Title: Protein content of extracellular vesicles from whole mouse brain (1 to 300 of 2100)

Extracellular vesicles were isolated from the brains of adult mice lacking α-synuclein. Brains were gently digested with papain, then filtered, spun at increasing speeds and purified on a sucrose density gradient. The knockout was used so that the mouse's own α-synuclein would not be part of the vesicle cargo, because the study examines vesicle-borne proteases, chiefly cathepsins B and S, that cut α-synuclein monomers and fibrils.

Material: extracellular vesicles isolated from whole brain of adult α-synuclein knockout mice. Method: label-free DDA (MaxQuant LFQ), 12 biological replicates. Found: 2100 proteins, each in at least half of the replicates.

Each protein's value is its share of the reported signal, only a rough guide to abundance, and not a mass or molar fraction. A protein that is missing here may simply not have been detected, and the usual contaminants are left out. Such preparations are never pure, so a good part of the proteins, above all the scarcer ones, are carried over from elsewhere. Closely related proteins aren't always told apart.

Sodium/potassium-transporting ATPase subunit alpha-2 (Atp1a2) [4.5%]
Sodium/potassium-transporting ATPase subunit beta-1 (Atp1b1) [4.3%]
Sodium/potassium-transporting ATPase subunit alpha-3 (Atp1a3) [2.7%]
Tubulin alpha-1B chain (Tuba1b) [2.5%]
Glyceraldehyde-3-phosphate dehydrogenase (Gapdh) [1.8%]
Guanine nucleotide-binding protein G(o) subunit alpha (Gnao1) [1.7%]
Dihydropyrimidinase-related protein 2 (Dpysl2) [1.6%]
Syntaxin-binding protein 1 (Stxbp1) [1.6%]
2',3'-cyclic-nucleotide 3'-phosphodiesterase (Cnp) [1.5%]
Tubulin beta-4B chain (Tubb4b) [1.4%]
Guanine nucleotide-binding protein G(I)/G(S)/G(T) subunit beta-1 (Gnb1) [1.3%]
Thy-1 membrane glycoprotein (Thy1) [1.1%]
Actin, cytoplasmic 2 (Actg1) [1%]
Synaptophysin (Syp) [1%]
Endoplasmic reticulum chaperone BiP (Hspa5) [0.9%]
Excitatory amino acid transporter 2 (Slc1a2) [0.89%]
Alpha-enolase (Eno1) [0.88%]
Pyruvate kinase PKM (Pkm) [0.87%]
Fructose-bisphosphate aldolase A (Aldoa) [0.83%]
Brain acid soluble protein 1 (Basp1) [0.82%]
Sodium/potassium-transporting ATPase subunit alpha-1 (Atp1a1) [0.81%]
Creatine kinase B-type (Ckb) [0.77%]
14-3-3 protein zeta/delta (Ywhaz) [0.76%]
Neuroplastin (Nptn) [0.72%]
Syntaxin-1B (Stx1b) [0.71%]
Protein disulfide-isomerase A3 (Pdia3) [0.7%]
Neural cell adhesion molecule 1 (Ncam1) [0.69%]
Synaptotagmin-1 (Syt1) [0.67%]
Plasma membrane calcium-transporting ATPase 2 (Atp2b2) [0.65%]
Myelin proteolipid protein (Plp1) [0.62%]
Heat shock cognate 71 kDa protein (Hspa8) [0.62%]
Neuronal membrane glycoprotein M6-a (Gpm6a) [0.61%]
14-3-3 protein epsilon (Ywhae) [0.61%]
Malate dehydrogenase, cytoplasmic (Mdh1) [0.61%]
Calreticulin (Calr) [0.61%]
Sodium/potassium-transporting ATPase subunit beta-2 (Atp1b2) [0.6%]
Calmodulin-3 (Calm3/Calm2/Calm1) [0.6%]
Vesicle-fusing ATPase (Nsf) [0.57%]
Heat shock protein HSP 90-beta (Hsp90ab1) [0.54%]
L-lactate dehydrogenase B chain (Ldhb) [0.54%]
Endoplasmin (Hsp90b1) [0.48%]
V-type proton ATPase 116 kDa subunit a 1 (Atp6v0a1) [0.46%]
Aspartate aminotransferase, cytoplasmic (Got1) [0.44%]
Contactin-1 (Cntn1) [0.42%]
Synaptosomal-associated protein 25 (Snap25) [0.41%]
Glutamine synthetase (Glul) [0.4%]
Triosephosphate isomerase (Tpi1) [0.4%]
Gamma-enolase (Eno2) [0.4%]
Clathrin heavy chain 1 (Cltc) [0.36%]
Prolow-density lipoprotein receptor-related protein 1 (Lrp1) [0.35%]
Tubulin beta-2A chain (Tubb2a) [0.34%]
Calnexin (Canx) [0.33%]
Guanine nucleotide-binding protein G(I)/G(S)/G(T) subunit beta-2 (Gnb2) [0.32%]
Malate dehydrogenase, mitochondrial (Mdh2) [0.32%]
Syntaxin-1A (Stx1a) [0.32%]
Annexin (Anxa6) [0.31%]
Dynamin-1 (Dnm1) [0.31%]
Phosphoglycerate mutase 1 (Pgam1) [0.3%]
Plasma membrane calcium-transporting ATPase 1 (Atp2b1) [0.3%]
Ubiquitin carboxyl-terminal hydrolase isozyme L1 (Uchl1) [0.3%]
Beta-soluble NSF attachment protein (Napb) [0.28%]
Synaptic vesicle glycoprotein 2A (Sv2a) [0.27%]
Glucose-6-phosphate isomerase (Gpi) [0.27%]
Aconitate hydratase, mitochondrial (Aco2) [0.27%]
Amino acid transporter heavy chain SLC3A2 (Slc3a2) [0.27%]
Visinin-like protein 1 (Vsnl1) [0.27%]
Phosphoglycerate kinase 1 (Pgk1) [0.26%]
Ubiquitin-ribosomal protein eL40 fusion protein (Uba52/Rps27a/Ubb/…) [0.26%]
Peptidyl-prolyl cis-trans isomerase A (Ppia) [0.26%]
V-type proton ATPase subunit d 1 (Atp6v0d1) [0.26%]
V-type proton ATPase catalytic subunit A (Atp6v1a) [0.26%]
Cofilin-1 (Cfl1) [0.24%]
Synaptic vesicle glycoprotein 2B (Sv2b) [0.24%]
Heat shock protein HSP 90-alpha (Hsp90aa1) [0.23%]
Protein disulfide-isomerase (P4hb) [0.23%]
Fructose-bisphosphate aldolase C (Aldoc) [0.23%]
Myelin basic protein (Mbp) [0.23%]
Guanine nucleotide-binding protein G(i) subunit alpha-2 (Gnai2) [0.23%]
Hemoglobin subunit alpha (Hba) [0.22%]
Aspartate aminotransferase, mitochondrial (Got2) [0.22%]
A-type potassium channel modulatory protein DPP6 (Dpp6) [0.22%]
Tenascin-R (Tnr) [0.22%]
Cytoplasmic dynein 1 heavy chain 1 (Dync1h1) [0.22%]
Non-selective voltage-gated ion channel VDAC1 (Vdac1) [0.21%]
Ras-related protein Rab-6A (Rab6a) [0.21%]
Synapsin-1 (Syn1) [0.21%]
Neutral alpha-glucosidase AB (Ganab) [0.21%]
Elongation factor 1-alpha 2 (Eef1a2) [0.21%]
L-lactate dehydrogenase A chain (Ldha) [0.21%]
Rab GDP dissociation inhibitor alpha (Gdi1) [0.2%]
14-3-3 protein gamma (Ywhag) [0.2%]
Voltage-dependent calcium channel subunit alpha-2/delta-1 (Cacna2d1) [0.2%]
Catenin beta-1 (Ctnnb1) [0.19%]
Neurofascin (Nfasc) [0.19%]
Glutamate receptor 2 (Gria2) [0.19%]
Neuronal membrane glycoprotein M6-b (Gpm6b) [0.18%]
Calcium/calmodulin-dependent protein kinase type II subunit alpha (Camk2a) [0.18%]
Rab GDP dissociation inhibitor beta (Gdi2) [0.18%]
Limbic system-associated membrane protein (Lsamp) [0.18%]
Ras-related C3 botulinum toxin substrate 1 (Rac1/Rac2) [0.18%]
S-adenosylhomocysteine hydrolase-like protein 1 (Ahcyl1) [0.17%]
Phosphatidylethanolamine-binding protein 1 (Pebp1) [0.17%]
Tubulin alpha-4A chain (Tuba4a) [0.17%]
Glutathione S-transferase Mu 1 (Gstm1) [0.17%]
14-3-3 protein theta (Ywhaq) [0.17%]
NAD-dependent protein deacetylase sirtuin-2 (Sirt2) [0.17%]
Solute carrier family 12 member 5 (Slc12a5) [0.16%]
Tubulin beta-3 chain (Tubb3) [0.16%]
Albumin (Alb) [0.16%]
Synaptogyrin-1 (Syngr1) [0.16%]
Carbonic anhydrase 2 (Ca2) [0.16%]
Tubulin beta-4A chain (Tubb4a) [0.15%]
Protein phosphatase 3 catalytic subunit alpha (Ppp3ca) [0.15%]
Guanine nucleotide-binding protein G(i) subunit alpha-1 (Gnai1) [0.15%]
Hypoxia up-regulated protein 1 (Hyou1) [0.15%]
Superoxide dismutase [Cu-Zn] (Sod1) [0.15%]
Ubiquitin-like modifier-activating enzyme 1 (Uba1) [0.15%]
Nucleobindin-1 (Nucb1) [0.15%]
Synaptogyrin-3 (Syngr3) [0.14%]
14-3-3 protein eta (Ywhah) [0.14%]
Receptor-type tyrosine-protein phosphatase zeta (Ptprz1) [0.14%]
Tyrosine-protein phosphatase non-receptor type substrate 1 (Sirpa) [0.14%]
Ras-related protein Rab-3A (Rab3a) [0.14%]
V-type proton ATPase subunit B, brain isoform (Atp6v1b2) [0.14%]
Tubulin beta-5 chain (Tubb5) [0.14%]
Synapsin-2 (Syn2) [0.14%]
14-3-3 protein beta/alpha (Ywhab) [0.14%]
Erlin-2 (Erlin2) [0.13%]
AP-2 complex subunit beta (Ap2b1) [0.13%]
CaM kinase-like vesicle-associated protein (Camkv) [0.13%]
Leukocyte surface antigen CD47 (Cd47) [0.13%]
Tubulin alpha-1A chain (Tuba1a/Tuba3a) [0.13%]
Band 4.1-like protein 3 (Epb41l3) [0.13%]
Vesicular glutamate transporter 1 (Slc17a7) [0.13%]
Neuromodulin (Gap43) [0.13%]
Inactive dipeptidyl peptidase 10 (Dpp10) [0.12%]
Sodium- and chloride-dependent GABA transporter 1 (Slc6a1) [0.12%]
Solute carrier family 25 member 3 (Slc25a3) [0.12%]
ADP-ribosylation factor 1 (Arf1/Arf3/Arf2) [0.12%]
Citrate synthase, mitochondrial (Cs) [0.12%]
Phosphatidylinositol transfer protein alpha isoform (Pitpna) [0.12%]
Glycogen phosphorylase, brain form (Pygb) [0.12%]
Leucine-rich glioma-inactivated protein 1 (Lgi1) [0.12%]
Peroxiredoxin-1 (Prdx1) [0.12%]
Dolichyl-diphosphooligosaccharide--protein glycosyltransferase subunit 2 (Rpn2) [0.12%]
Septin-7 (Septin7) [0.12%]
ATP-dependent 6-phosphofructokinase, muscle type (Pfkm) [0.12%]
Ras-related protein Rab-3C (Rab3c) [0.12%]
Dolichyl-diphosphooligosaccharide--protein glycosyltransferase subunit 1 (Rpn1) [0.12%]
ADP/ATP translocase 2 (Slc25a5) [0.11%]
Opioid binding protein/cell adhesion molecule-like (Opcml) [0.11%]
Neurochondrin (Ncdn) [0.11%]
Striatin-4 (Strn4) [0.11%, found in 9 of 12]
Peroxiredoxin-6 (Prdx6) [0.11%]
AP-2 complex subunit alpha-1 (Ap2a1) [0.11%]
Peroxiredoxin-2 (Prdx2) [0.11%]
Cell adhesion molecule 3 (Cadm3) [0.11%]
Transketolase (Tkt) [0.11%]
Sodium- and chloride-dependent GABA transporter 3 (Slc6a11) [0.11%]
Nucleoside diphosphate kinase B (Nme2) [0.11%]
Neutral cholesterol ester hydrolase 1 (Nceh1) [0.11%]
Transitional endoplasmic reticulum ATPase (Vcp) [0.11%]
Guanine nucleotide-binding protein G(q) subunit alpha (Gnaq) [0.11%]
Contactin-associated protein 1 (Cntnap1) [0.1%]
Dihydropyrimidinase-related protein 1 (Crmp1) [0.1%]
Annexin A5 (Anxa5) [0.1%]
Elongation factor 2 (Eef2) [0.1%]
Neuron-specific calcium-binding protein hippocalcin (Hpca) [0.1%]
Prenylcysteine oxidase 1 (Pcyox1) [0.099%]
Synaptojanin-1 (Synj1) [0.099%]
Glutamate dehydrogenase 1, mitochondrial (Glud1) [0.099%]
Protein kinase C gamma type (Prkcg) [0.099%]
Glucosidase 2 subunit beta (Prkcsh) [0.098%]
4-aminobutyrate aminotransferase, mitochondrial (Abat) [0.098%]
Protein kinase C and casein kinase substrate in neurons protein 1 (Pacsin1) [0.097%]
Serotransferrin (Tf) [0.097%]
Neurexin-1 (Nrxn1) [0.097%]
Neurotrimin (Ntm) [0.097%]
Vesicular inhibitory amino acid transporter (Slc32a1) [0.097%]
Transmembrane emp24 domain-containing protein 10 (Tmed10) [0.096%]
Peptidyl-prolyl cis-trans isomerase B (Ppib) [0.096%]
Flotillin-1 (Flot1) [0.096%]
Excitatory amino acid transporter 1 (Slc1a3) [0.095%]
Ferritin heavy chain (Fth1) [0.093%]
Electrogenic aspartate/glutamate antiporter SLC25A12, mitochondrial (Slc25a12) [0.093%]
ADP/ATP translocase 1 (Slc25a4) [0.092%]
Guanine deaminase (Gda) [0.091%]
Microtubule-associated protein 2 (Map2) [0.091%]
Spectrin alpha chain, non-erythrocytic 1 (Sptan1) [0.091%]
UDP-glucose:glycoprotein glucosyltransferase 1 (Uggt1) [0.09%]
Brevican core protein (Bcan) [0.09%]
Carboxypeptidase E (Cpe) [0.09%]
Neuronal cell adhesion molecule (Nrcam) [0.089%]
WD repeat-containing protein 1 (Wdr1) [0.087%]
Adipocyte plasma membrane-associated protein (Apmap) [0.087%]
Phospholipid-transporting ATPase IA (Atp8a1) [0.087%]
Fatty acid synthase (Fasn) [0.087%]
DnaJ homolog subfamily C member 5 (Dnajc5) [0.086%]
Heat shock 70 kDa protein 4 (Hspa4) [0.086%]
Peroxiredoxin-5, mitochondrial (Prdx5) [0.085%]
Glutathione S-transferase P 1 (Gstp1/Gstp2) [0.085%]
Fascin (Fscn1) [0.085%]
Creatine kinase U-type, mitochondrial (Ckmt1) [0.085%]
Cytochrome c oxidase subunit 2 (Mtco2) [0.084%]
Vesicle-associated membrane protein 2 (Vamp2) [0.084%]
Immunoglobulin superfamily member 8 (Igsf8) [0.084%]
Electrogenic sodium bicarbonate cotransporter 1 (Slc4a4) [0.083%]
Non-selective voltage-gated ion channel VDAC2 (Vdac2) [0.083%]
Vesicular integral-membrane protein VIP36 (Lman2) [0.082%]
Cell adhesion molecule 2 (Cadm2) [0.081%]
Ras-related protein Rap-1b (Rap1b) [0.08%]
CD166 antigen (Alcam) [0.079%]
Protein disulfide-isomerase A6 (Pdia6) [0.079%]
Endophilin-A1 (Sh3gl2) [0.078%]
Gamma-soluble NSF attachment protein (Napg) [0.078%]
Reticulocalbin-2 (Rcn2) [0.078%]
Endonuclease domain-containing 1 protein (Endod1) [0.078%]
Basigin (Bsg) [0.078%]
Transmembrane emp24 domain-containing protein 7 (Tmed7) [0.077%]
Flotillin-2 (Flot2) [0.076%]
Serine/threonine-protein phosphatase 2A 65 kDa regulatory subunit A alpha isoform (Ppp2r1a) [0.076%]
Puromycin-sensitive aminopeptidase (Npepps) [0.076%]
Sodium/calcium exchanger 2 (Slc8a2) [0.076%]
Calcium-transporting ATPase (Atp2b3) [0.075%]
Septin-11 (Septin11) [0.075%]
Ras-related protein Rab-2A (Rab2a) [0.074%]
Cullin-associated NEDD8-dissociated protein 1 (Cand1) [0.073%]
Septin-5 (Septin5) [0.073%]
Protein NDRG2 (Ndrg2) [0.073%]
ER membrane protein complex subunit 1 (Emc1) [0.072%]
Annexin A7 (Anxa7) [0.072%]
Metabotropic glutamate receptor 3 (Grm3) [0.072%]
Guanine nucleotide-binding protein G(z) subunit alpha (Gnaz) [0.071%]
Lysophosphatidylserine lipase ABHD12 (Abhd12) [0.071%]
Dual specificity mitogen-activated protein kinase kinase 1 (Map2k1) [0.07%]
MAGUK p55 subfamily member 2 (Mpp2) [0.069%]
Ras-related protein Rab-11B (Rab11b/Rab11a) [0.069%]
AP-2 complex subunit mu (Ap2m1) [0.068%]
Rap1 GTPase-GDP dissociation stimulator 1 (Rap1gds1) [0.068%]
Protein disulfide-isomerase A4 (Pdia4) [0.067%]
Neural cell adhesion molecule 2 (Ncam2) [0.067%]
cAMP-dependent protein kinase type II-beta regulatory subunit (Prkar2b) [0.067%]
Microtubule-associated protein 1A (Map1a) [0.067%]
Cytochrome c, somatic (Cycs) [0.066%]
Mitogen-activated protein kinase 1 (Mapk1) [0.066%]
Guanine nucleotide-binding protein subunit beta-5 (Gnb5) [0.066%]
Neuronal growth regulator 1 (Negr1) [0.066%]
Neurexin-3 (Nrxn3) [0.066%]
Guanine nucleotide-binding protein G(s) subunit alpha isoforms short (Gnas) [0.066%]
Rho GDP-dissociation inhibitor 1 (Arhgdia) [0.066%]
N(G),N(G)-dimethylarginine dimethylaminohydrolase 1 (Ddah1) [0.066%]
Neural cell adhesion molecule L1 (L1cam) [0.065%]
Endoplasmic reticulum-Golgi intermediate compartment protein 1 (Ergic1) [0.065%]
GTPase HRas (Hras) [0.065%]
small monomeric GTPase (Rab1a) [0.065%]
Cell cycle control protein 50A (Tmem30a) [0.064%]
Ubiquitin thioesterase OTUB1 (Otub1) [0.064%]
Golgi apparatus protein 1 (Glg1) [0.063%]
Receptor-type tyrosine-protein phosphatase delta (Ptprd) [0.062%]
1-phosphatidylinositol 4,5-bisphosphate phosphodiesterase beta-1 (Plcb1) [0.062%]
CD9 antigen (Cd9) [0.062%]
Ras-related protein Rab-10 (Rab10) [0.062%]
Transferrin receptor protein 1 (Tfrc) [0.062%]
V-type proton ATPase subunit E 1 (Atp6v1e1) [0.062%]
Apolipoprotein E (Apoe) [0.062%]
Myristoylated alanine-rich C-kinase substrate (Marcks) [0.062%]
Plasma membrane calcium-transporting ATPase 4 (Atp2b4) [0.062%]
Disintegrin and metalloproteinase domain-containing protein 22 (Adam22) [0.061%]
Cytochrome c1, heme protein, mitochondrial (Cyc1) [0.061%]
Protein kinase C beta type (Prkcb) [0.06%]
Transmembrane emp24 domain-containing protein 9 (Tmed9) [0.06%]
Rho-related GTP-binding protein RhoB (Rhob) [0.059%]
Calcium-dependent secretion activator 1 (Cadps) [0.059%]
T-complex protein 1 subunit gamma (Cct3) [0.059%]
Alpha-soluble NSF attachment protein (Napa) [0.059%]
Phosphatidylinositol 4-kinase alpha (Pi4ka) [0.058%]
Contactin-associated protein-like 2 (Cntnap2) [0.058%]
Na(+)/H(+) exchange regulatory cofactor NHE-RF1 (Nherf1) [0.058%]
Amyloid-beta precursor protein (App) [0.057%]
Cation-dependent mannose-6-phosphate receptor (M6pr) [0.057%]
Dolichyl-diphosphooligosaccharide--protein glycosyltransferase 48 kDa subunit (Ddost) [0.057%]
Spectrin beta chain, non-erythrocytic 1 (Sptbn1) [0.057%]
T-complex protein 1 subunit theta (Cct8) [0.057%]
Microtubule-associated protein tau (Mapt) [0.056%]
Synaptoporin (Synpr) [0.056%]
Rho-related GTP-binding protein RhoG (Rhog) [0.056%]
cGMP-dependent 3',5'-cyclic phosphodiesterase (Pde2a) [0.056%]
Elongation factor 1-alpha 1 (Eef1a1) [0.056%]
ATP-dependent 6-phosphofructokinase, platelet type (Pfkp) [0.056%]
Ketimine reductase mu-crystallin (Crym) [0.056%]
Microtubule-associated protein 6 (Map6) [0.055%]
Phosphoglucomutase-1 (Pgm1) [0.054%]
Glutathione hydrolase 7 (Ggt7) [0.054%]
T-complex protein 1 subunit alpha (Tcp1) [0.054%]
Sortilin (Sort1) [0.054%]
AP-2 complex subunit alpha-2 (Ap2a2) [0.054%]
Cytoplasmic FMR1-interacting protein 2 (Cyfip2) [0.054%]
Metabotropic glycine receptor (Gpr158) [0.054%]
Dynamin-1-like protein (Dnm1l) [0.053%]
Glycerol-3-phosphate dehydrogenase, mitochondrial (Gpd2) [0.053%]

The most abundant proteins are Na+/K+-ATPase subunits, together with synaptic vesicle and release machinery (synaptophysin, synaptotagmin-1, syntaxin-1B, SNAP-25, Munc18-1), myelin proteins (PLP1, CNP) and the astrocytic glutamate transporter EAAT2. These are typical of brain plasma membranes and nerve terminals. Endoplasmic reticulum chaperones such as BiP, calreticulin and endoplasmin also rank high, so vesicles prepared from dissociated tissue probably carry some cellular membrane fragments. Values are each protein's share of the total protein signal, not absolute amounts. The 12 replicates are four technical repeats of each of three biological samples.